arsA – Putative arsenical pump-driving ATPase, Methanococcus maripaludis

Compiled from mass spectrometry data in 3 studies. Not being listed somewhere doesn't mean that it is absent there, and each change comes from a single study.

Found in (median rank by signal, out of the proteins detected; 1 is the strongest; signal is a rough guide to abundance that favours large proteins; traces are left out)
- cultured cells  #120 of 730 (3 studies, 110 to 160)

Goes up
- syntrophic coculture of Methanococcus maripaludis and Desulfovibrio vulgaris | HR2 coculture sample 300 vs ancestral coculture | 12× (n=5)
- syntrophic coculture of Methanococcus maripaludis and Desulfovibrio vulgaris | HR2 coculture sample 1000 vs ancestral coculture | 5.4× (n=5)